Hpd (4-hydroxyphenylpyruvate dioxygenase) in Mus musculus

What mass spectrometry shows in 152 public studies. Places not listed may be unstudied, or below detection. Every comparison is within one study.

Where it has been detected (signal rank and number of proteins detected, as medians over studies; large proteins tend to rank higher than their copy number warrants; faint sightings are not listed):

- liver; #65 of 4300 (100 studies, middle half 46 to 85)
- primary hepatocytes; #200 of 4900 (2 studies, 96 to 300)
- hepatocytes; #250 of 3900 (5 studies, 19 to 620)
- blood myeloid cells; #940 of 6000 (1 study)
- blood plasma (Mus musculus with Candida albicans); #260 of 450 (1 study)
- Paneth cells (Mus musculus with Salmonella enterica); #890 of 4600 (1 study)
- kidney; #950 of 5100 (19 studies, middle half 780 to 1600)
- Paneth cells; #920 of 4600 (1 study)
- bone marrow stromal cells; #530 of 800 (1 study)
- urine; #910 of 2000 (1 study)
- subcutaneous adipose tissue; #1700 of 6200 (2 studies, 1500 to 1800)
- quadriceps muscle; #1200 of 3100 (1 study)
- kidney cortex; #960 of 1700 (1 study)
- liver sinusoidal endothelial cells; #2100 of 6500 (1 study)
- visceral adipose tissue; #2200 of 6300 (2 studies, 1900 to 2500)
- small intestine; #2400 of 6900 (1 study)
- cortico-hippocampal neurons; #2300 of 3800 (1 study)
- kidney tubules; #3200 of 6100 (2 studies, 2800 to 3500)
- skeletal muscle; #3300 of 6600 (2 studies, 2400 to 4200)
- calvaria; #3100 of 4600 (1 study)
- spleen; #4200 of 8600 (3 studies, 1200 to 4700)
- hypothalamus; #3600 of 6000 (1 study)
- liver-recruited macrophages; #3200 of 4600 (1 study)
- pancreatic islets; #3800 of 5500 (1 study)
- lung; #4900 of 7900 (1 study)
- brown adipose tissue; #5000 of 7900 (1 study)
- stomach; #5400 of 7700 (1 study)

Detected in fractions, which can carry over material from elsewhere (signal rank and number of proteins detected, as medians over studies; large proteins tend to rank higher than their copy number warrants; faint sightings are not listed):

- liver, cytoplasm; #24 of 6600 (1 study)
- liver, post-nuclear supernatant; #28 of 3800 (1 study)
- primary hepatocytes, culture medium; #31 of 2900 (1 study)
- liver, membranes; #92 of 3500 (1 study)
- liver, ribosomes; #32 of 280 (1 study)
- liver, extracellular vesicles; #100 of 1400 (1 study)
- liver, nuclear extract; #350 of 6500 (1 study)
- primary hepatocytes, insoluble fraction; #220 of 2200 (1 study)
- hepatocytes, culture medium; #210 of 1400 (1 study)
- liver, mitochondria; #280 of 2300 (4 studies, 93 to 560)
- liver, nucleus; #310 of 2800 (1 study)
- liver, extracellular matrix; #440 of 2800 (1 study)
- MIN6 cells, extracellular vesicles; #300 of 1100 (1 study)

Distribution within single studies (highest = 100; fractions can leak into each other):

- liver 100, skeletal muscle 43, cerebellum 31, heart 28, down to spleen 15
- liver 100, kidney 6, brain 5
- liver 100, kidney 9, brain 8
- liver 100, kidney 15, heart 1

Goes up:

- 5 days after Trypanosoma brucei brucei infection vs before infection, in haptoglobin-knockout mice [blood plasma of haptoglobin-knockout mice]: quantified only in Hp-/-, infected (n=4)
- 30% caloric restriction vs ad libitum feeding, both with vehicle [kidney of adult male C57Bl6 mice]: 3.3-fold (n=5)
- 4 weeks vs 1 week of age [kidney of C57BL/6J mice]: 4.5-fold (n=10)
- methionine-deprived diet vs control diet, both after ischemia-reperfusion injury [kidney of male mice]: 1.9-fold (n=3)
- NPLC0393 vs no NPLC0393, both with CCl4 [liver of male C57BL/6 mice]: 1.5-fold (n=3)
- 4 weeks vs 1 week of age [liver of C57BL/6J mice]: 2.9-fold (n=10)
- p62 T352A knock-in vs p62 wild type, both with hepatocyte Atg7 knockout [cytoplasmic fraction of livers from 3-month-old C57BL/6 mice]: 2.6-fold
- long-acting glucagon analogue vs vehicle, chow diet [liver of mice]: 1.9-fold (n=4)

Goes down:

- wild-type Citrobacter rodentium infection vs uninfected [intestinal epithelial cells isolated from the colon of mice]: 3-fold (n=2)
- Coxiella burnetii infection vs uninfected [extracellular vesicles from J774 mouse macrophage cultures]: 1.6-fold
- unilateral ureteral obstruction vs sham operation [kidney of adult mice]: quantified only in Sham (n=5)
- ischemia-reperfusion injury vs sham, both on methionine-deprived diet [kidney of male mice]: 1.6-fold (n=3)
- liver-specific Uox knockout vs control [kidney of mice with hepatocyte-specific Uox deletion and control mice]: 6.1-fold (n=6)
- DEN-induced tumor vs saline-treated liver [mitochondria isolated from liver of adult C3H/HeJ mice]: 6.6-fold (n=8)
- DEN-induced tumor vs nontumor tissue of DEN-treated mice [mitochondria isolated from liver of adult C3H/HeJ mice]: 4.6-fold (n=9)
- hepatocyte-specific HyD-LIR-Venus expression (Alb-Cre) vs HyD-LIR flox/flox control without Cre [livers of 5-week-old HyD-LIR flox/flox mice]: 2.8-fold
- Apc/Smad4 intestinal cancer cachexia vs wild-type littermates, females [liver of C57BL/6N-background mice]: 1.8-fold (n=2)
- Apc/Smad4 intestinal cancer cachexia vs wild-type littermates, males [liver of C57BL/6N-background mice]: 1.8-fold (n=2)
- SEKI melanoma xenograft cachexia vs tumour-free controls, females [liver of BALB/c nude mice]: 1.4-fold (n=2)
- CCl4 vs olive oil control [liver of male C57BL/6 mice]: 1.7-fold (n=3)
- MYC-driven hepatocellular carcinoma (MYC on) vs normal liver (MYC off) [liver of LAP-tTA/tetO-MYC mice]: 8.5-fold (n=9)
- liver-specific Lonp1 knockout vs wild type [liver of mice]: 2-fold (n=3)
- hepatocyte-specific Atg7 knockout vs control [cytoplasmic fraction of livers from 3-month-old C57BL/6 mice]: 3.7-fold
- hepatocyte Atg7 knockout with p62 S351A vs control [cytoplasmic fraction of livers from 3-month-old C57BL/6 mice]: 2.2-fold
- Ndufs4 knockout vs non-targeting control [allograft tumors of mouse melanoma cells grown in C57BL/6 mice]: 1.3-fold (n=4)

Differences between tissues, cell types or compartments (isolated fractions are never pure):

- heart vs skeletal muscle [Mus musculus]: 1.6-fold lower (n=4)
- kidney vs liver [Mus musculus ribosomes]: quantified only in Liver (n=4)
- kidney vs liver, ZT4 [Mus musculus nuclear extract]: 26-fold lower (n=3)
- kidney vs liver, ZT7 [Mus musculus nuclear extract]: 34-fold lower (n=3)
- kidney vs liver, ZT10 [Mus musculus nuclear extract]: 21-fold lower (n=3)
- lobule layer 8 vs lobule layer 1 [hepatocytes sorted by CD73 and E-cadherin from mouse liver]: 1.6-fold lower (n=5)
- liver vs kidney [Mus musculus]: 6.2-fold higher (n=4)
- liver vs brain [Mus musculus]: 22-fold higher (n=2)
- pericentric heterochromatin vs whole nuclei, liver [Mus musculus liver]: 10-fold lower (n=3)
- liver vs brain [Mus musculus]: 12-fold higher (n=2)
- lung vs kidney [Mus musculus]: quantified only in kidney (n=3)
- lung vs liver, ZT7 [Mus musculus nuclear extract]: 16-fold lower (n=3)
- lung vs liver, ZT10 [Mus musculus nuclear extract]: quantified only in Liver ZT10 (n=3)

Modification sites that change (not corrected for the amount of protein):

- S211 phosphorylation (P49429): long-acting glucagon analogue vs vehicle, chow diet [liver of mice]: 3.2-fold higher (n=4)
- S250 phosphorylation (P49429): long-acting glucagon analogue vs vehicle, chow diet [liver of mice]: 11-fold lower (n=4)
- S54 phosphorylation (P49429): long-acting glucagon analogue vs vehicle, chow diet [liver of mice]: 2.1-fold higher (n=4)